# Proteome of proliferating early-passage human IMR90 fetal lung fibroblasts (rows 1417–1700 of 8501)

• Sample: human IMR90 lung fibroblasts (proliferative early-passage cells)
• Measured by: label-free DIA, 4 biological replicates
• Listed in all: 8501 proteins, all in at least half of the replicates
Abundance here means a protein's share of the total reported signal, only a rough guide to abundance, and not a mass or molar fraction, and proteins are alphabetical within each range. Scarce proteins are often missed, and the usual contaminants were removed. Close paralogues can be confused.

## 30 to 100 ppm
• ABR Active breakpoint cluster region-related protein
• ACBD3 Golgi resident protein GCP60
• ACSL4 Long-chain-fatty-acid--CoA ligase 4
• ADD1 Alpha-adducin
• ADK Adenosine kinase
• ADRM1 Proteasomal ubiquitin receptor ADRM1
• ADSL Adenylosuccinate lyase
• AIFM1 Apoptosis-inducing factor 1, mitochondrial
• AIMP1 Aminoacyl tRNA synthase complex-interacting multifunctional protein 1
• AK2 Adenylate kinase 2, mitochondrial
• AK5 Adenylate kinase isoenzyme 5
• AKAP12 A-kinase anchor protein 12
• AKR7A2 Aflatoxin B1 aldehyde reductase member 2
• AKT1 RAC-alpha serine/threonine-protein kinase
• ANKRD13A Ankyrin repeat domain-containing protein 13A
• ANPEP Aminopeptidase N
• ANXA4 Annexin A4
• AP1B1 AP-1 complex subunit beta-1
• AP1M1 AP-1 complex subunit mu-1
• AP2A2 AP-2 complex subunit alpha-2
• APCDD1L Protein APCDD1-like
• APEH Acylamino-acid-releasing enzyme
• ARFGAP3 ADP-ribosylation factor GTPase-activating protein 3
• ARHGEF2 Rho guanine nucleotide exchange factor 2
• ASAP1 Arf-GAP with SH3 domain, ANK repeat and PH domain-containing protein 1
• ASCC3 Activating signal cointegrator 1 complex subunit 3
• ATF7 Cyclic AMP-dependent transcription factor ATF-7
• ATP5MJ ATP synthase F(0) complex subunit j, mitochondrial
• ATP6V0A1 V-type proton ATPase 116 kDa subunit a 1
• ATP6V1E1 V-type proton ATPase subunit E 1
• ATP6V1H V-type proton ATPase subunit H
• ATXN2L Ataxin-2-like protein
• AXL Tyrosine-protein kinase receptor UFO
• BAG6 Large proline-rich protein BAG6
• BICD2 Protein bicaudal D homolog 2
• BIRC2 Baculoviral IAP repeat-containing protein 2
• BOLA2 BolA-like protein 2
• BOP1 Ribosome biogenesis protein BOP1
• BPTF Nucleosome-remodeling factor subunit BPTF
• CAPG Macrophage-capping protein
• CARM1 Histone-arginine methyltransferase CARM1
• CARS1 Cysteine--tRNA ligase, cytoplasmic
• CAT Catalase
• CBR3 Carbonyl reductase [NADPH] 3
• CC2D1B Coiled-coil and C2 domain-containing protein 1B
• CCDC47 PAT complex subunit CCDC47
• CCDC88A Girdin
• CHCHD3 MICOS complex subunit MIC19
• CLINT1 Clathrin interactor 1
• CNOT1 CCR4-NOT transcription complex subunit 1
• CNP 2',3'-cyclic-nucleotide 3'-phosphodiesterase
• CNPY2 Protein canopy homolog 2
• COPS2 COP9 signalosome complex subunit 2
• COPS4 COP9 signalosome complex subunit 4
• COPS5 COP9 signalosome complex subunit 5
• CORO2B Coronin-2B
• CPSF6 Cleavage and polyadenylation specificity factor subunit 6
• CSNK2A1 Casein kinase II subunit alpha
• CTBP1 C-terminal-binding protein 1
• CTHRC1 Collagen triple helix repeat-containing protein 1
• CTR9 RNA polymerase-associated protein CTR9 homolog
• CTSC Dipeptidyl peptidase 1
• CUL3 Cullin-3
• CWC15 Spliceosome-associated protein CWC15 homolog
• CWC22 Pre-mRNA-splicing factor CWC22 homolog
• CYC1 Cytochrome c1, heme protein, mitochondrial
• DAZAP1 DAZ-associated protein 1
• DCTN2 Dynactin subunit 2
• DDAH1 N(G),N(G)-dimethylarginine dimethylaminohydrolase 1
• DDX19A ATP-dependent RNA helicase DDX19A
• DDX46 Probable ATP-dependent RNA helicase DDX46
• DENR Density-regulated protein
• DHX30 ATP-dependent RNA helicase DHX30
• DHX57 Putative ATP-dependent RNA helicase DHX57
• DKC1 H/ACA ribonucleoprotein complex subunit DKC1
• DNAJA2 DnaJ homolog subfamily A member 2
• DNAJC13 DnaJ homolog subfamily C member 13
• DPM1 Dolichol-phosphate mannosyltransferase subunit 1
• DRG1 Developmentally-regulated GTP-binding protein 1
• DYNC1LI2 Cytoplasmic dynein 1 light intermediate chain 2
• ECE1 Endothelin-converting enzyme 1
• ECI2 Enoyl-CoA delta isomerase 2
• EEA1 Early endosome antigen 1
• EHD4 EH domain-containing protein 4
• EIF2A Eukaryotic translation initiation factor 2A
• EIF2AK2 Interferon-induced, double-stranded RNA-activated protein kinase
• ELOVL1 Very long chain fatty acid elongase 1
• EMC1 ER membrane protein complex subunit 1
• ENAH Protein enabled homolog
• EPHA2 Ephrin type-A receptor 2
• ETHE1 Persulfide dioxygenase ETHE1, mitochondrial
• EXOSC6 Exosome complex component MTR3
• FAM50A Protein FAM50A
• FAM98A Protein FAM98A
• FARSA Phenylalanine--tRNA ligase alpha subunit
• FAT1 Protocadherin Fat 1
• FBLIM1 Filamin-binding LIM protein 1
• FKBP2 Peptidyl-prolyl cis-trans isomerase FKBP2
• GBA1 Lysosomal acid glucosylceramidase
• GEMIN4 Gem-associated protein 4
• GNA13 Guanine nucleotide-binding protein subunit alpha-13
• GNL1 Guanine nucleotide-binding protein-like 1
• GNL3 Guanine nucleotide-binding protein-like 3
• GOLT1B Vesicle transport protein GOT1B
• GPD2 Glycerol-3-phosphate dehydrogenase, mitochondrial
• GRHPR Glyoxylate reductase/hydroxypyruvate reductase
• GTF2I General transcription factor II-I
• H1-10 Histone H1.10
• HADH Hydroxyacyl-coenzyme A dehydrogenase, mitochondrial
• HAUS6 HAUS augmin-like complex subunit 6
• HDAC2 Histone deacetylase 2
• HDGFL2 Hepatoma-derived growth factor-related protein 2
• HEXA Beta-hexosaminidase subunit alpha
• HGS Hepatocyte growth factor-regulated tyrosine kinase substrate
• HMGA2 High mobility group AT-hook 2
• HMOX1 Heme oxygenase 1
• HPRT1 Hypoxanthine-guanine phosphoribosyltransferase
• HSD17B10 3-hydroxyacyl-CoA dehydrogenase type-2
• HSPG2 Basement membrane-specific heparan sulfate proteoglycan core protein
• IRGQ Immunity-related GTPase family Q protein
• ISG15 Ubiquitin-like protein ISG15
• ITGA6 Integrin alpha-6
• ITGAV Integrin alpha-V
• KDELR3 ER lumen protein-retaining receptor 3
• KIF2A Kinesin-like protein KIF2A
• LAMB1 Laminin subunit beta-1
• LAMC1 Laminin subunit gamma-1
• LBR Delta(14)-sterol reductase LBR
• LMF2 Lipase maturation factor 2
• LONP1 Lon protease homolog, mitochondrial
• LRPAP1 Alpha-2-macroglobulin receptor-associated protein
• LRRFIP2 Leucine-rich repeat flightless-interacting protein 2
• LSM3 U6 snRNA-associated Sm-like protein LSm3
• LSS Lanosterol synthase
• LTA4H Leukotriene A-4 hydrolase
• LUC7L Putative RNA-binding protein Luc7-like 1
• LXN Latexin
• LYPLA2 Acyl-protein thioesterase 2
• MAP2K3 Dual specificity mitogen-activated protein kinase kinase 3
• MAP3K4 Mitogen-activated protein kinase kinase kinase 4
• MAPK14 Mitogen-activated protein kinase 14
• MAPKAPK2 MAP kinase-activated protein kinase 2
• MBNL1 Muscleblind-like protein 1
• MCAM Cell surface glycoprotein MUC18
• MET Hepatocyte growth factor receptor
• METAP1 Methionine aminopeptidase 1
• MINK1 Misshapen-like kinase 1
• MPDU1 Mannose-P-dolichol utilization defect 1 protein
• MRC2 C-type mannose receptor 2
• MRRF Ribosome-recycling factor, mitochondrial
• MRTO4 mRNA turnover protein 4 homolog
• MTDH Protein LYRIC
• MXRA8 Matrix remodeling-associated protein 8
• MYG1 MYG1 exonuclease
• MYLK2 Myosin light chain kinase 2, skeletal/cardiac muscle
• NAA10 N-alpha-acetyltransferase 10
• NAPA Alpha-soluble NSF attachment protein
• NCOR2 Nuclear receptor corepressor 2
• NDE1 Nuclear distribution protein nudE homolog 1
• NDUFS4 NADH dehydrogenase [ubiquinone] iron-sulfur protein 4, mitochondrial
• NDUFV1 NADH dehydrogenase [ubiquinone] flavoprotein 1, mitochondrial
• NENF Neudesin
• NLN Neurolysin, mitochondrial
• NOP2 28S rRNA (cytosine(4447)-C(5))-methyltransferase
• NPC2 NPC intracellular cholesterol transporter 2
• NRBP1 Nuclear receptor-binding protein
• NUP214 Nuclear pore complex protein Nup214
• NUP43 Nucleoporin Nup43
• NUP93 Nuclear pore complex protein Nup93
• OPTN Optineurin
• PAPSS1 Bifunctional 3'-phosphoadenosine 5'-phosphosulfate synthase 1
• PBK Lymphokine-activated killer T-cell-originated protein kinase
• PCIF1 mRNA (2'-O-methyladenosine-N(6)-)-methyltransferase
• PDCD10 Programmed cell death protein 10
• PDE5A cGMP-specific 3',5'-cyclic phosphodiesterase
• PDLIM4 PDZ and LIM domain protein 4
• PDXK Pyridoxal kinase
• PFAS Phosphoribosylformylglycinamidine synthase
• PFKM ATP-dependent 6-phosphofructokinase, muscle type
• PGRMC1 Membrane-associated progesterone receptor component 1
• PITPNB Phosphatidylinositol transfer protein beta isoform
• PNN Pinin
• PNP Purine nucleoside phosphorylase
• POFUT1 GDP-fucose protein O-fucosyltransferase 1
• POGLUT2 Protein O-glucosyltransferase 2
• PPIF Peptidyl-prolyl cis-trans isomerase F, mitochondrial
• PPM1F Protein phosphatase 1F
• PPP1CC Serine/threonine-protein phosphatase PP1-gamma catalytic subunit
• PRKCA Protein kinase C alpha type
• PRPF6 Pre-mRNA-processing factor 6
• PRRC1 Protein PRRC1
• PSMD5 26S proteasome non-ATPase regulatory subunit 5
• PSMD9 26S proteasome non-ATPase regulatory subunit 9
• PSME2 Proteasome activator complex subunit 2
• PSPC1 Paraspeckle component 1
• PTGR1 Prostaglandin reductase 1
• PTPN1 Tyrosine-protein phosphatase non-receptor type 1
• RAB5A Ras-related protein Rab-5A
• RAB5B Ras-related protein Rab-5B
• RABGEF1 Rab5 GDP/GTP exchange factor
• RAD23A UV excision repair protein RAD23 homolog A
• RANBP2 E3 SUMO-protein ligase RanBP2
• RB1 Retinoblastoma-associated protein
• RBBP4 Histone-binding protein RBBP4
• RBM10 RNA-binding protein 10
• RBM12 RNA-binding protein 12
• RBM17 Splicing factor 45
• RBM25 RNA-binding protein 25
• RBM4B RNA-binding protein 4B
• RBMS2 RNA-binding motif, single-stranded-interacting protein 2
• RCC1 Regulator of chromosome condensation
• RCN3 Reticulocalbin-3
• RELA Transcription factor p65
• RIC8A Chaperone Ric-8A
• RIGI Antiviral innate immune response receptor RIG-I
• RNPS1 RNA-binding protein with serine-rich domain 1
• RPL22L1 Ribosomal protein eL22-like
• RPL36A Large ribosomal subunit protein eL42
• RPRD1B Regulation of nuclear pre-mRNA domain-containing protein 1B
• RRS1 Ribosome biogenesis regulatory protein homolog
• SCAMP2 Secretory carrier-associated membrane protein 2
• SCFD1 Sec1 family domain-containing protein 1
• SF3A2 Splicing factor 3A subunit 2
• SFXN4 Sideroflexin-4
• SH3BGRL Adapter SH3BGRL
• SLC39A7 Zinc transporter SLC39A7
• SLC7A5 Large neutral amino acids transporter small subunit 1
• SMARCC1 SWI/SNF complex subunit SMARCC1
• SMU1 WD40 repeat-containing protein SMU1
• SNRPB2 U2 small nuclear ribonucleoprotein B''
• SNRPF Small nuclear ribonucleoprotein F
• SNTB2 Beta-2-syntrophin
• SNX5 Sorting nexin-5
• SP100 Nuclear autoantigen Sp-100
• SPATS2L SPATS2-like protein
• SPTLC2 Serine palmitoyltransferase 2
• SRI Sorcin
• SRP54 Signal recognition particle subunit SRP54
• SRP68 Signal recognition particle subunit SRP68
• SRP72 Signal recognition particle subunit SRP72
• SRP9 Signal recognition particle 9 kDa protein
• SRRM2 Serine/arginine repetitive matrix protein 2
• SRSF4 Serine/arginine-rich splicing factor 4
• STAM Signal transducing adapter molecule 1
• STAU1 Double-stranded RNA-binding protein Staufen homolog 1
• STK25 Serine/threonine-protein kinase 25
• STUB1 E3 ubiquitin-protein ligase CHIP
• STX7 Syntaxin-7
• SUGP2 SURP and G-patch domain-containing protein 2
• SUMO1 Small ubiquitin-related modifier 1
• SWAP70 Switch-associated protein 70
• TAB1 TGF-beta-activated kinase 1 and MAP3K7-binding protein 1
• TBC1D15 TBC1 domain family member 15
• TCEA1 Transcription elongation factor A protein 1
• TK2 Thymidine kinase 2, mitochondrial
• TMEM14C Transmembrane protein 14C
• TMEM165 Putative divalent cation/proton antiporter TMEM165
• TMEM167A Protein kish-A
• TMEM259 Membralin
• TMOD3 Tropomodulin-3
• TNKS1BP1 182 kDa tankyrase-1-binding protein
• TNS3 Tensin-3
• TOMM70 Mitochondrial import receptor subunit TOM70
• TOP2A DNA topoisomerase 2-alpha
• TOR1AIP1 Torsin-1A-interacting protein 1
• TPP1 Tripeptidyl-peptidase 1
• TRAPPC3 Trafficking protein particle complex subunit 3
• TWF2 Twinfilin-2
• UBA7 Ubiquitin-like modifier-activating enzyme 7
• UBL5 Ubiquitin-like protein 5
• UBXN1 UBX domain-containing protein 1
• USP7 Ubiquitin carboxyl-terminal hydrolase 7
• USP9X Ubiquitin carboxyl-terminal hydrolase 9X
• VAMP3 Vesicle-associated membrane protein 3
• VBP1 Prefoldin subunit 3
• WDR36 WD repeat-containing protein 36
• WDR77 Methylosome protein WDR77
• XRN1 5'-3' exoribonuclease 1
• YIPF5 Protein YIPF5
• YTHDF3 YTH domain-containing family protein 3
• YY1 Transcriptional repressor protein YY1
• ZC3H15 Zinc finger CCCH domain-containing protein 15
• ZFYVE16 Zinc finger FYVE domain-containing protein 16
• ZMPSTE24 CAAX prenyl protease 1 homolog